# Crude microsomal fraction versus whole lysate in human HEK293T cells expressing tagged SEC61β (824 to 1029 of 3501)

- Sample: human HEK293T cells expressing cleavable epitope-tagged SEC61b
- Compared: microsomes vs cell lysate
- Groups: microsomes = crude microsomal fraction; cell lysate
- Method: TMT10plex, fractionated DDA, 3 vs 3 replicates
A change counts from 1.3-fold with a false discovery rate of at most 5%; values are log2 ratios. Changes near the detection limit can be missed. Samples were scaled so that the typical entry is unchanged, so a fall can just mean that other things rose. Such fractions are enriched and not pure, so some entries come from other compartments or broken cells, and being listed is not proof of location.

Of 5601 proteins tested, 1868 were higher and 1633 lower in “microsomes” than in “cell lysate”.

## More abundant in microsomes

| gene | protein name | log2 fold change |
| --- | --- | --- |
| NOL9 | Polynucleotide 5'-hydroxyl-kinase NOL9 | +1.3 |
| CHDH | Choline dehydrogenase, mitochondrial | +1.3 |
| C11orf98 | Uncharacterized protein C11orf98 | +1.3 |
| GINM1 | Glycoprotein integral membrane protein 1 | +1.3 |
| HERC2 | E3 ubiquitin-protein ligase HERC2 | +1.3 |
| GGT7 | Glutathione hydrolase 7 | +1.3 |
| PIBF1 | Progesterone-induced-blocking factor 1 | +1.3 |
| HNRNPM | Heterogeneous nuclear ribonucleoprotein M | +1.3 |
| LRP1B | Low-density lipoprotein receptor-related protein 1B | +1.3 |
| PRKCSH | Glucosidase 2 subunit beta | +1.3 |
| CNPY3 | Protein canopy homolog 3 | +1.3 |
| RRP1 | Ribosomal RNA processing protein 1 homolog A | +1.3 |
| SACM1L | Phosphatidylinositol-3-phosphatase SAC1 | +1.3 |
| FKBP14 | Peptidyl-prolyl cis-trans isomerase FKBP14 | +1.3 |
| DDX56 | Probable ATP-dependent RNA helicase DDX56 | +1.3 |
| ZNF317 | Zinc finger protein 317 | +1.3 |
| DDX20 | Probable ATP-dependent RNA helicase DDX20 | +1.3 |
| UFL1 | E3 UFM1-protein ligase 1 | +1.3 |
| KIF7 | Kinesin-like protein KIF7 | +1.3 |
| PPIC | Peptidyl-prolyl cis-trans isomerase C | +1.3 |
| FRRS1 | Ferric-chelate reductase 1 | +1.3 |
| SORT1 | Sortilin | +1.3 |
| UBE2G2 | Ubiquitin-conjugating enzyme E2 G2 | +1.3 |
| ACAD11 | Acyl-CoA dehydrogenase family member 11 | +1.3 |
| GPATCH1 | G patch domain-containing protein 1 | +1.3 |
| FRMD6 | FERM domain-containing protein 6 | +1.3 |
| HASPIN | Serine/threonine-protein kinase haspin | +1.3 |
| NSA2 | Ribosome biogenesis protein NSA2 homolog | +1.3 |
| VAMP7 | Vesicle-associated membrane protein 7 | +1.3 |
| XAB2 | Pre-mRNA-splicing factor SYF1 | +1.3 |
| ZNF850 | Zinc finger protein 850 | +1.3 |
| ERO1B | ERO1-like protein beta | +1.3 |
| RAB1A | Ras-related protein Rab-1A | +1.3 |
| HSD17B12 | Very-long-chain 3-oxoacyl-CoA reductase | +1.3 |
| NUCB2 | Nucleobindin-2 | +1.3 |
| GOLIM4 | Golgi integral membrane protein 4 | +1.3 |
| TMEM59 | Transmembrane protein 59 | +1.3 |
| CLPTM1 | Putative lipid scramblase CLPTM1 | +1.3 |
| LMBR1 | Limb region 1 protein homolog | +1.3 |
| STX5 | Syntaxin-5 | +1.3 |
| CYB5A | Cytochrome b5 | +1.3 |
| BRCA2 | Breast cancer type 2 susceptibility protein | +1.3 |
| PNPLA6 | Patatin-like phospholipase domain-containing protein 6 | +1.3 |
| SLC30A7 | Zinc transporter 7 | +1.3 |
| REEP5_bait |  | +1.3 |
| RTN1 | Reticulon-1 | +1.3 |
| ZNF397 | Zinc finger protein 397 | +1.3 |
| LAMC1 | Laminin subunit gamma-1 | +1.3 |
| ERGIC3 | Endoplasmic reticulum-Golgi intermediate compartment protein 3 | +1.3 |
| PPHLN1 | Periphilin-1 | +1.3 |
| MACO1 | Macoilin | +1.3 |
| TMUB2 | Transmembrane and ubiquitin-like domain-containing protein 2 | +1.3 |
| CCPG1 | Cell cycle progression protein 1 | +1.3 |
| KCTD5 | BTB/POZ domain-containing protein KCTD5 | +1.3 |
| RAB1B | Ras-related protein Rab-1B | +1.3 |
| BCLAF1 | Bcl-2-associated transcription factor 1 | +1.3 |
| CANT1 | Soluble calcium-activated nucleotidase 1 | +1.3 |
| CYBC1 | Cytochrome b-245 chaperone 1 | +1.3 |
| ABCC5 | ATP-binding cassette sub-family C member 5 | +1.3 |
| SCD | Stearoyl-CoA desaturase | +1.3 |
| ZFP91 | E3 ubiquitin-protein ligase ZFP91 | +1.3 |
| MYO5A | Unconventional myosin-Va | +1.3 |
| LRRC59 | Leucine-rich repeat-containing protein 59 | +1.3 |
| MRTO4 | mRNA turnover protein 4 homolog | +1.3 |
| ABCA2 | ATP-binding cassette sub-family A member 2 | +1.3 |
| LARP1B | La-related protein 1B | +1.3 |
| DNAJC1 | DnaJ homolog subfamily C member 1 | +1.3 |
| BMPR2 | Bone morphogenetic protein receptor type-2 | +1.3 |
| TMED10 | Transmembrane emp24 domain-containing protein 10 | +1.3 |
| TAPT1 | Transmembrane anterior posterior transformation protein 1 homolog | +1.3 |
| DNAJC10 | DnaJ homolog subfamily C member 10 | +1.3 |
| GTPBP4 | GTP-binding protein 4 | +1.3 |
| CFAP410 | Cilia- and flagella-associated protein 410 | +1.3 |
| SUPT20H | Transcription factor SPT20 homolog | +1.3 |
| PTDSS1 | Phosphatidylserine synthase 1 | +1.3 |
| USP42 | Ubiquitin carboxyl-terminal hydrolase 42 | +1.3 |
| UBXN4 | UBX domain-containing protein 4 | +1.3 |
| ZBTB24 | Zinc finger and BTB domain-containing protein 24 | +1.3 |
| GANC | Neutral alpha-glucosidase C | +1.3 |
| ERLIN2 | Erlin-2 | +1.3 |
| RAB8B | Ras-related protein Rab-8B | +1.3 |
| AMFR | E3 ubiquitin-protein ligase AMFR | +1.3 |
| SCARA3 | Scavenger receptor class A member 3 | +1.3 |
| PARP16 | Protein mono-ADP-ribosyltransferase PARP16 | +1.3 |
| VMA21 | Vacuolar ATPase assembly integral membrane protein VMA21 | +1.3 |
| FKBP7 | Peptidyl-prolyl cis-trans isomerase FKBP7 | +1.3 |
| ABCD3 | ATP-binding cassette sub-family D member 3 | +1.3 |
| ZNF468 | Zinc finger protein 468 | +1.3 |
| NIFK | MKI67 FHA domain-interacting nucleolar phosphoprotein | +1.3 |
| LPCAT1 | Lysophosphatidylcholine acyltransferase 1 | +1.3 |
| ADAR | Double-stranded RNA-specific adenosine deaminase | +1.2 |
| CDK5RAP3 | CDK5 regulatory subunit-associated protein 3 | +1.2 |
| PLOD2 | Procollagen-lysine,2-oxoglutarate 5-dioxygenase 2 | +1.2 |
| FNDC3A | Fibronectin type-III domain-containing protein 3A | +1.2 |
| TRAM1 | Translocating chain-associated membrane protein 1 | +1.2 |
| FAM120A | Constitutive coactivator of PPAR-gamma-like protein 1 | +1.2 |
| ZNF45 | Zinc finger protein 45 | +1.2 |
| MMS19 | MMS19 nucleotide excision repair protein homolog | +1.2 |
| HACD3 | Very-long-chain (3R)-3-hydroxyacyl-CoA dehydratase 3 | +1.2 |
| LARP4B | La-related protein 4B | +1.2 |
| ZNF28 | Zinc finger protein 28 | +1.2 |
| SYNGR1 | Synaptogyrin-1 | +1.2 |
| NOMO1 | BOS complex subunit NOMO1 | +1.2 |

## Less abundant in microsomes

| gene | description | log2 fold change |
| --- | --- | --- |
| CDYL | Chromodomain Y-like protein | -1.0 |
| RPRD2 | Regulation of nuclear pre-mRNA domain-containing protein 2 | -1.0 |
| NTMT1 | N-terminal Xaa-Pro-Lys N-methyltransferase 1 | -1.0 |
| COQ8B | Atypical kinase COQ8B, mitochondrial | -1.0 |
| TBCB | Tubulin-folding cofactor B | -1.0 |
| RAD18 | E3 ubiquitin-protein ligase RAD18 | -1.0 |
| MORC2 | ATPase MORC2 | -1.0 |
| SATB2 | DNA-binding protein SATB2 | -1.0 |
| PRPF38B | Pre-mRNA-splicing factor 38B | -1.0 |
| DNAJA3 | DnaJ homolog subfamily A member 3, mitochondrial | -1.0 |
| SUPT16H | FACT complex subunit SPT16 | -1.0 |
| SHTN1 | Shootin-1 | -1.0 |
| SMIM26 | Small integral membrane protein 26 | -1.0 |
| RAD21 | Double-strand-break repair protein rad21 homolog | -1.0 |
| UBA2 | SUMO-activating enzyme subunit 2 | -1.0 |
| QRICH1 | Transcriptional regulator QRICH1 | -1.0 |
| RIF1 | Telomere-associated protein RIF1 | -1.0 |
| RBM26 | RNA-binding protein 26 | -1.0 |
| GSTZ1 | Maleylacetoacetate isomerase | -1.0 |
| PRCC | Proline-rich protein PRCC | -1.0 |
| ALKBH7 | Alpha-ketoglutarate-dependent dioxygenase alkB homolog 7, mitochondrial | -1.0 |
| MRPS28 | Small ribosomal subunit protein bS1m | -1.0 |
| UBE2C | Ubiquitin-conjugating enzyme E2 C | -1.0 |
| MRPL19 | Large ribosomal subunit protein bL19m | -1.0 |
| HSP90AA1 | Heat shock protein HSP 90-alpha | -1.0 |
| AMOT | Angiomotin | -1.0 |
| MRPS33 | Small ribosomal subunit protein mS33 | -1.0 |
| SPTAN1 | Spectrin alpha chain, non-erythrocytic 1 | -1.0 |
| NOLC1 | Nucleolar and coiled-body phosphoprotein 1 | -1.0 |
| DLD | Dihydrolipoyl dehydrogenase, mitochondrial | -1.0 |
| DIABLO | Diablo IAP-binding mitochondrial protein | -1.0 |
| ARK2N | Protein ARK2N | -1.0 |
| HOMER1 | Homer protein homolog 1 | -1.0 |
| IPO4 | Importin-4 | -1.0 |
| CSE1L | Exportin-2 | -1.0 |
| SLC25A10 | Mitochondrial dicarboxylate carrier | -1.0 |
| NDUFAF4 | NADH dehydrogenase [ubiquinone] 1 alpha subcomplex assembly factor 4 | -1.0 |
| PPM1G | Protein phosphatase 1G | -1.0 |
| UQCRC1 | Cytochrome b-c1 complex subunit 1, mitochondrial | -1.0 |
| CCAR1 | Cell division cycle and apoptosis regulator protein 1 | -1.0 |
| MLYCD | Malonyl-CoA decarboxylase, mitochondrial | -1.0 |
| FNBP4 | Formin-binding protein 4 | -1.0 |
| BCAR1 | Breast cancer anti-estrogen resistance protein 1 | -1.0 |
| ILKAP | Integrin-linked kinase-associated serine/threonine phosphatase 2C | -1.0 |
| RPUSD4 | Pseudouridylate synthase RPUSD4, mitochondrial | -1.0 |
| PRC1 | Protein regulator of cytokinesis 1 | -1.0 |
| GPALPP1 | GPALPP motifs-containing protein 1 | -1.0 |
| IRF2BP2 | Interferon regulatory factor 2-binding protein 2 | -1.0 |
| ERCC5 | DNA excision repair protein ERCC-5 | -1.0 |
| PDS5A | Sister chromatid cohesion protein PDS5 homolog A | -1.0 |
| FAF1 | FAS-associated factor 1 | -1.0 |
| EIF4B | Eukaryotic translation initiation factor 4B | -1.0 |
| COASY | Bifunctional coenzyme A synthase | -1.0 |
| DDI2 | Protein DDI1 homolog 2 | -1.0 |
| ALDH6A1 | Methylmalonate-semialdehyde/malonate-semialdehyde dehydrogenase [acylating], mitochondrial | -1.0 |
| SUPT5H | Transcription elongation factor SPT5 | -1.0 |
| PUF60 | Poly(U)-binding-splicing factor PUF60 | -1.0 |
| TOMM40 | Mitochondrial import receptor subunit TOM40 homolog | -1.0 |
| MSH3 | DNA mismatch repair protein Msh3 | -1.0 |
| ARIH1 | E3 ubiquitin-protein ligase ARIH1 | -1.0 |
| PBX2 | Pre-B-cell leukemia transcription factor 2 | -1.0 |
| ANP32A | Acidic leucine-rich nuclear phosphoprotein 32 family member A | -0.9 |
| SH3BP1 | SH3 domain-binding protein 1 | -0.9 |
| NDUFA13 | NADH dehydrogenase [ubiquinone] 1 alpha subcomplex subunit 13 | -0.9 |
| PCYT2 | Ethanolamine-phosphate cytidylyltransferase | -0.9 |
| MTHFD2 | Bifunctional methylenetetrahydrofolate dehydrogenase/cyclohydrolase, mitochondrial | -0.9 |
| TJP2 | Tight junction protein 2 | -0.9 |
| SSU72 | RNA polymerase II subunit A C-terminal domain phosphatase SSU72 | -0.9 |
| GBE1 | 1,4-alpha-glucan-branching enzyme | -0.9 |
| DPH2 | 2-(3-amino-3-carboxypropyl)histidine synthase subunit 2 | -0.9 |
| SUPT6H | Transcription elongation factor SPT6 | -0.9 |
| NECAP1 | Adaptin ear-binding coat-associated protein 1 | -0.9 |
| GALK1 | Galactokinase | -0.9 |
| PPFIA3 | Liprin-alpha-3 | -0.9 |
| MTRF1 | Peptide chain release factor 1, mitochondrial | -0.9 |
| ZMYM3 | Zinc finger MYM-type protein 3 | -0.9 |
| EXO1 | Exonuclease 1 | -0.9 |
| UBE4B | Ubiquitin conjugation factor E4 B | -0.9 |
| PAPSS1 | Bifunctional 3'-phosphoadenosine 5'-phosphosulfate synthase 1 | -0.9 |
| PPP1R8 | Nuclear inhibitor of protein phosphatase 1 | -0.9 |
| SLC7A6OS | Probable RNA polymerase II nuclear localization protein SLC7A6OS | -0.9 |
| ACTN4 | Alpha-actinin-4 | -0.9 |
| XPNPEP3 | Xaa-Pro aminopeptidase 3 | -0.9 |
| DR1 | Protein Dr1 | -0.9 |
| ZBTB33 | Transcriptional regulator Kaiso | -0.9 |
| HK2 | Hexokinase-2 | -0.9 |
| CSTF3 | Cleavage stimulation factor subunit 3 | -0.9 |
| VDAC3 | Non-selective voltage-gated ion channel VDAC3 | -0.9 |
| YME1L1 | ATP-dependent zinc metalloprotease YME1L1 | -0.9 |
| COTL1 | Coactosin-like protein | -0.9 |
| MSTO1 | Protein misato homolog 1 | -0.9 |
| SCAF8 | SR-related and CTD-associated factor 8 | -0.9 |
| KIF23 | Kinesin-like protein KIF23 | -0.9 |
| FAM98A | Protein FAM98A | -0.9 |
| EIF3J | Eukaryotic translation initiation factor 3 subunit J | -0.9 |
| ANK3 | Ankyrin-3 | -0.9 |
| MFN1 | Mitofusin-1 | -0.9 |
| HS1BP3 | HCLS1-binding protein 3 | -0.9 |
| ZMYM4 | Zinc finger MYM-type protein 4 | -0.9 |
| FOXO1 | Forkhead box protein O1 | -0.9 |
| CXorf38 | Uncharacterized protein CXorf38 | -0.9 |
| BOD1L1 | Biorientation of chromosomes in cell division protein 1-like 1 | -0.9 |
| IRF2BP1 | Interferon regulatory factor 2-binding protein 1 | -0.9 |